Mus musculus Klhl41 Kelch-like protein 41 [A2AUC9]

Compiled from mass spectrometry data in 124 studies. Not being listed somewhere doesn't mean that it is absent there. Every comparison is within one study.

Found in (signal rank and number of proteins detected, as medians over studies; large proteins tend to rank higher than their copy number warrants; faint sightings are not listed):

  flexor digitorum brevis muscle | no. 30 of 1700 (1 study)
  diaphragm | no. 110 of 6100 (1 study)
  muscle | no. 89 of 3500 (3 studies, 78 to 140)
  extensor digitorum longus muscle | no. 100 of 3400 (2 studies, 59 to 140)
  triceps brachii muscle | no. 110 of 2000 (1 study)
  quadriceps muscle | no. 140 of 3100 (3 studies, 81 to 200)
  gastrocnemius muscle | no. 120 of 2300 (8 studies, middle half 110 to 130)
  soleus muscle | no. 130 of 2700 (9 studies, middle half 100 to 190)
  tibialis anterior muscle | no. 120 of 1900 (4 studies, 97 to 190)
  skeletal muscle | no. 160 of 3200 (17 studies, middle half 130 to 220)
  skeletal muscle fibers | no. 110 of 1500 (3 studies, 61 to 150)
  muscle-tendon junction | no. 240 of 3400 (1 study)
  C2C12 myotubes | no. 280 of 3700 (4 studies, 39 to 800)
  rectus femoris muscle | no. 410 of 2700 (1 study)
  left atrium | no. 720 of 5300 (2 studies, 560 to 890)
  back skin | no. 640 of 3600 (1 study)
  cardiomyocytes | no. 460 of 1800 (3 studies, 390 to 700)
  right ventricle | no. 750 of 4800 (4 studies, 640 to 1200)
  heart infarct border zone | no. 630 of 2900 (1 study)
  forepaw | no. 690 of 3500 (1 study)
  right atrium | no. 900 of 5500 (2 studies, 640 to 1200)
  left ventricle | no. 860 of 4800 (5 studies, 700 to 950)
  heart left ventricle | no. 680 of 2900 (7 studies, 540 to 880)
  heart | no. 840 of 3500 (32 studies, middle half 610 to 1100)
  tendon | no. 830 of 3000 (2 studies, 470 to 1200)
  skin | no. 1500 of 5100 (2 studies, 1200 to 1800)
  blood plasma | no. 1100 of 2400 (1 study)
  primary myoblasts | no. 1700 of 5000 (2 studies, 1500 to 1800)
  tail tendon | no. 1100 of 2300 (1 study)
  ear dermis | no. 1100 of 2000 (1 study)
  muscle stem cells | no. 2100 of 5900 (2 studies, 1100 to 3100)
  cardiac outflow tract | no. 2200 of 6200 (1 study)
  thoracic aorta | no. 2900 of 7900 (1 study)
  femur | no. 2600 of 6200 (1 study)
  brown adipose tissue | no. 2600 of 6000 (3 studies, 1200 to 3900)
  pelvis | no. 3400 of 6100 (1 study)
  forearm bone | no. 3900 of 6400 (1 study)
  sciatic nerve | no. 4700 of 7200 (3 studies, 2400 to 5000)

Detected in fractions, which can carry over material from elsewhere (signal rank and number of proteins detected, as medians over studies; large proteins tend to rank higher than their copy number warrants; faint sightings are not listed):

  skeletal muscle, insoluble fraction | no. 92 of 1800 (1 study)
  skeletal muscle, myofibrillar fraction | no. 78 of 1100 (1 study)
  triceps brachii muscle, myofibrillar fraction | no. 110 of 460 (1 study)
  skeletal muscle, soluble fraction | no. 310 of 3100 (1 study)
  skeletal muscle, cytosol | no. 270 of 1500 (1 study)
  gastrocnemius muscle, soluble fraction | no. 480 of 4300 (1 study)
  primary myoblasts, cytoplasm | no. 480 of 3800 (1 study)
  C2C12 myotubes, culture medium | no. 340 of 1200 (1 study)
  striatum, synaptosomes | no. 930 of 7800 (1 study)
  heart, membranes | no. 990 of 4900 (1 study)
  heart left ventricle, soluble fraction | no. 1100 of 3800 (1 study)
  brown adipose tissue, mitochondria | no. 1200 of 4300 (1 study)

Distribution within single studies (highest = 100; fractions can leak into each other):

  muscle-tendon junction 100, skeletal muscle 77, tendon 38
  skeletal muscle 100, heart 14, bone marrow 2
  paw skin 100, sciatic nerve 70

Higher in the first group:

  C2C12 mouse myoblast cells; Zbed6 knockout vs wild type: 4.3-fold
  conditioned serum-free medium of differentiated C2C12 myotubes; insulin (10 nM, 6 h) vs untreated: 1.8-fold (n=5)
  hearts of mice; Rbm20-R636Q homozygous (DCM) vs wild type, both given PBS: 1.9-fold (n=4)
  hearts of adult C57BL/6J mice; Alpk3 W1538X mutant (control AAV9) vs wild type: 2-fold (n=5)
  NP-40 soluble fraction of left ventricles of 14-17 week old mice; Rbm20 P635L knock-in vs wild type: 1.3-fold (n=6)
  NP-40 soluble fraction of left ventricles of 14-17 week old mice; Rbm20 R636Q knock-in vs wild type: 1.6-fold (n=6)
  NP-40 soluble fraction of left ventricles of 14-17 week old mice; Rbm20 knockout vs wild type: 1.3-fold (n=4)
  primary myoblasts isolated from mouse gastrocnemius muscle and expanded in culture; ERK inhibitor (24 h) vs DMSO: 15-fold (n=3)
  laser-microdissected type I fibers of soleus and tibialis anterior muscle from mice; homozygous R349P desmin knock-in vs wild type, type I fibers: 1.8-fold (n=3)
  laser-microdissected type IIa fibers of soleus and tibialis anterior muscle from mice; homozygous R349P desmin knock-in vs wild type, type IIa fibers: 1.8-fold (n=3)

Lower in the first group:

  C2C12 mouse myotubes; T-cadherin siRNA vs control siRNA: 1.9-fold (n=4)
  C2C12 mouse myotubes; sorafenib vs DMSO: 3.7-fold (n=3)
  forepaws of mice; RDEB vs wild type, 10 weeks old: 3.2-fold (n=3)
  gastrocnemius muscle of adult male mice; COX10 knockout vs wild type: 1.7-fold (n=3)
  heart of young mice; cardiac-specific Cox10 knockout vs wild type: 1.5-fold (n=5)

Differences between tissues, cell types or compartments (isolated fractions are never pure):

  heart tissue of mice; right atrium vs right ventricle: 1.9-fold lower (n=3)
  soleus muscle of mice, dissected into parts; tendon vs central muscle: 2-fold lower (n=4)
  soleus muscle of mice, dissected into parts; tendon vs muscle-tendon junction: 2.7-fold lower (n=4)

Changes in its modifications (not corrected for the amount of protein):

  K583 ubiquitylation (GlyGly on lysine) (A2AUC9): tibialis anterior muscle of adult C57BL/6 mice electroporated with plasmid; MuRF1 overexpression vs empty vector control: 3.2-fold higher (n=4)